## TGGT1_206510 (Toxolysin TLN4), Toxoplasma gondii

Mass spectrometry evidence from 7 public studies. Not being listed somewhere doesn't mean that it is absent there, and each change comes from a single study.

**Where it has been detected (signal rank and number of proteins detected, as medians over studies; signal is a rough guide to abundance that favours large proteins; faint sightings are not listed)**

- tachyzoites  rank 500 of 4400 (3 studies, 120 to 780)
- cultured cells  rank 460 of 2600 (1 study)

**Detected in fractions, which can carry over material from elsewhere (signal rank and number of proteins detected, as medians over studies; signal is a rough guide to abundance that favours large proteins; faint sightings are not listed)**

- tachyzoites, secreted proteins  rank 79 of 610 (1 study)
- tachyzoites, vesicle-depleted supernatant  rank 78 of 510 (1 study)

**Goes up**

- Toxoplasma gondii infection vs uninfected [cultured human cells]: quantified only in infected (n=6)
- 1% oxygen vs 21% oxygen, in parasites with RNA-binding-deficient TgPRO mutant [Toxoplasma gondii tachyzoites (RH dKU80 background) complemented with TgPRO, grown in human fibroblasts and isolated]: 1.4× (n=3)